**deaD – ATP-dependent RNA helicase DeaD, Escherichia coli**

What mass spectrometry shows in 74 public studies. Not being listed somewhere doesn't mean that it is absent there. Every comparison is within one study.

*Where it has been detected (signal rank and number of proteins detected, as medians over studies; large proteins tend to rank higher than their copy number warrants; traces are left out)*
- cultured cells (Escherichia coli with Escherichia virus T7) — rank 74 of 2700 (1 study)
- biofilm — rank 150 of 2400 (1 study)
- cultured cells (Escherichia coli with Escherichia phage hildybeyeler) — rank 170 of 2400 (1 study)
- cultured cells (Escherichia coli with Piromyces finnis) — rank 170 of 1600 (1 study)
- cultured cells (Escherichia coli with Eggerthella lenta) — rank 200 of 1300 (1 study)
- cultured cells — rank 390 of 1700 (56 studies, middle half 200 to 650)
- adhered cells — rank 470 of 950 (1 study)
- SNU-C5 cells (Homo sapiens with Escherichia coli) — rank 5100 of 9100 (1 study)

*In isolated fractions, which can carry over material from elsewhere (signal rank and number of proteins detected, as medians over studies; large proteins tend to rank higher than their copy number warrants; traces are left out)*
- cultured cells, OOPS interphase — rank 18 of 1100 (1 study)
- cultured cells, membrane vesicles, gradient fraction 2 — rank 32 of 760 (1 study)
- cultured cells, membrane vesicles, gradient fraction 11 — rank 95 of 1900 (1 study)
- cultured cells, membrane vesicles — rank 88 of 1500 (1 study)
- cultured cells, membrane vesicles, gradient fraction 10 — rank 84 of 1100 (1 study)
- cultured cells, membrane vesicles, gradient fraction 8 — rank 110 of 2000 (1 study)
- cultured cells, 50S ribosomal subunits — rank 67 of 560 (1 study)
- cultured cells, ribosomes — rank 99 of 660 (1 study)
- cultured cells, membrane vesicles, gradient fraction 7 — rank 180 of 2000 (1 study)
- cultured cells, membrane vesicles, gradient fraction 3 — rank 170 of 1600 (1 study)
- cultured cells, membranes — rank 190 of 2000 (1 study)
- culture medium (Escherichia phage lambda with Escherichia coli) — rank 180 of 1500 (1 study)
- cultured cells, membrane vesicles, gradient fraction 6 — rank 240 of 2000 (1 study)
- cultured cells, insoluble fraction — rank 230 of 1600 (2 studies, 76 to 390)
- cultured cells, membrane vesicles, gradient fraction 5 — rank 320 of 2000 (1 study)
- cultured cells, 40S particles — rank 230 of 1000 (1 study)
- cultured cells, membrane vesicles, gradient fraction 4 — rank 360 of 2000 (1 study)
- cultured cells, protein aggregates — rank 390 of 2400 (1 study)
- cultured cells, soluble high molecular weight fraction — rank 360 of 1800 (1 study)
- cultured cells, soluble fraction — rank 530 of 2100 (1 study)

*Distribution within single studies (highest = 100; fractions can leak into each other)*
- fractions of cultured cells: membrane vesicles, gradient fraction 2 100, membrane vesicles 53, membrane vesicles, gradient fraction 11 52, membrane vesicles, gradient fraction 8 49, down to membrane vesicles, gradient fraction 4 23

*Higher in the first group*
- soft HA gel (44 Pa) vs stiffer HA gel (2 kPa) — Escherichia coli K-12 cells adhered for 3 h to hyaluronic acid hydrogels — 2.9x (n=3)
- periplasmic hGH production (DsbA signal peptide) vs empty vector — Escherichia coli W3110 Δrha cells carrying a rhamnose-inducible expression vector, grown in LB — quantified only in DsbA-hGH (n=3)
- periplasmic hGH production (Hbp signal peptide) vs empty vector — Escherichia coli W3110 Δrha cells carrying a rhamnose-inducible expression vector, grown in LB — quantified only in Hbp-hGH (n=3)
- periplasmic hGH production (OmpA signal peptide) vs empty vector — Escherichia coli W3110 Δrha cells carrying a rhamnose-inducible expression vector, grown in LB — quantified only in OmpA-hGH (n=3)
- 45 min outgrowth vs stationary phase (0 min) — Escherichia coli K-12 cells growing in LB — 52x (n=2)
- 90 min outgrowth vs stationary phase (0 min) — Escherichia coli K-12 cells growing in LB — 52x (n=2)
- 15 min outgrowth vs stationary phase (0 min) — Escherichia coli K-12 cells growing in LB — 30x (n=2)
- sdsR deletion vs wild type — Escherichia coli K-12 MG1655 cells grown in Gutnick minimal medium and nitrogen-starved for 24 h — 1.7x (n=3)
- nitroxoline-resistant mutant M1 vs wild type — Escherichia coli ATCC 25922 grown to early stationary phase in Mueller-Hinton broth — 6.3x (n=4)
- tusA deletion vs wild type — Escherichia coli BW25113 cells grown anaerobically in LB with nitrate — 1.9x (n=3)
- mnmA deletion vs wild type — Escherichia coli BW25113 cells grown anaerobically in LB with nitrate — 2x (n=3)
- 0.45 mM glyphosate from start (chronic) vs vehicle control — Escherichia coli K-12 MG1655 cultures in minimal medium — 2x (n=3)
- 0.95 mM glyphosate from start (chronic) vs vehicle control — Escherichia coli K-12 MG1655 cultures in minimal medium — 4.4x (n=3)
- 0.95 mM glyphosate added at 4 h (acute) vs vehicle control — Escherichia coli K-12 MG1655 cultures in minimal medium — 1.7x (n=3)
- K4M-derived strains (cnFDH) vs K4e parent (psFDH), during mevalonate production — formatotrophic engineered Escherichia coli strains carrying a mevalonate pathway plasmid, grown on formate and glucose — 3.5x (n=4)
- corramycin (0.125x MIC) vs DMSO — Escherichia coli ATCC 25922 cells grown in LB to early stationary phase — 7.5x (n=4)
- K4M* strain vs K4e parental strain, during mevalonate production — engineered formatotrophic Escherichia coli K4 strains carrying the mevalonate pathway plasmid — 4x (n=4)
- evolved K4Me1 vs K4e parental strain, during mevalonate production — engineered formatotrophic Escherichia coli K4 strains carrying the mevalonate pathway plasmid — 2.4x (n=4)
- evolved K4Me2 vs K4e parental strain, during mevalonate production — engineered formatotrophic Escherichia coli K4 strains carrying the mevalonate pathway plasmid — 4.4x (n=4)
- glucose plus casamino acids vs glucose only, wild type — Escherichia coli BW25113 cells grown in M9 minimal medium — 1.8x (n=3)
- glucose plus casamino acids vs glucose only, argR deletion — Escherichia coli BW25113 cells grown in M9 minimal medium — 1.9x (n=3)
- glucose plus casamino acids vs glucose only, strain LY177 — Escherichia coli cells grown in M9 minimal medium — 3.2x (n=3)
- EPEC-0 infection (2 h) vs uninfected — human SNU-C5 colorectal cancer cells — 5.9x (n=2)
- EPEC-1 infection (2 h) vs uninfected — human SNU-C5 colorectal cancer cells — 23x (n=2)
- EPEC-2 infection (2 h) vs uninfected — human SNU-C5 colorectal cancer cells — 17x (n=2)
- EPEC-1 TirAA infection (2 h) vs uninfected — human SNU-C5 colorectal cancer cells — 26x (n=2)

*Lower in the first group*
- L31 deletion vs wild type — Escherichia coli K-12 MG1655 cells — 1.8x (n=3)
- pta mutant vs wild type — Escherichia coli cells — 1.7x (n=3)
- human serum vs RPMI medium, 2 h — Escherichia coli clinical strain B36 cells — 2.3x (n=6)
- human serum vs RPMI medium, 2 h — Escherichia coli clinical strain MS14387 cells — 1.8x (n=6)
- fur deletion vs wild type, anaerobic growth — uropathogenic Escherichia coli CFT073 cells grown in MOPS glucose minimal medium — 3.1x (n=3)
- fur deletion vs wild type, anaerobic growth — Escherichia coli K-12 MG1655 cells grown in MOPS glucose minimal medium — 2x (n=3)
- carbon starvation (4 h in M9 salts without carbon) vs exponential growth in LB — Escherichia coli K-12 cultures grown in LB — 13x (n=2)
- early stationary phase vs exponential phase — Escherichia coli K-12 DH5α cells grown in M9LB medium — 5.3x (n=3)
- early stationary phase vs exponential phase — OOPS interphase (protein-RNA adducts) from UV-cross-linked Escherichia coli K-12 DH5α cells grown in M9LB medium — 2.6x (n=3)
- RNase digestion vs no RNase — OOPS interphase (protein-RNA adducts) from UV-cross-linked Escherichia coli cells — 1.8x (n=4)
- evolved K4Me1 vs K4e parental strain — engineered formatotrophic Escherichia coli K4 strains — 4x (n=3)
- strain LY177 vs strain BW25113, both in glucose — Escherichia coli cells grown in M9 minimal medium — 3.1x (n=3)
- stationary phase (22 h) vs exponential phase (3 h) — Escherichia coli BLR(DE3) cells grown in Luria Bertani broth — 2.4x (n=5)
- Resc4 expression vs natural metC expression — soluble fraction of E. coli delta metC cells grown in minimal medium to stationary phase — 2.2x (n=3)
- 0.5 mM IPTG vs no IPTG, phaB plasmid — engineered E. coli strain MX203 cultures — 2.4x (n=3)

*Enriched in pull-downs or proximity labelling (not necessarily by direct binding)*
- SecY-SPA pull-down vs control pull-down — anti-FLAG pull-downs of peptidisc-reconstituted membrane proteome from Escherichia coli K-12 cells — quantified only in SecY bait (n=3)
- RpoC-3xFLAG pull-down vs no-FLAG control pull-down — anti-FLAG pull-downs from formaldehyde-crosslinked Escherichia coli MG1655 cultures — 4.2x (n=3)
- Resc4 pull-down vs column without bait — soluble lysate of Escherichia coli on Ni-NTA columns — 8.8x (n=2)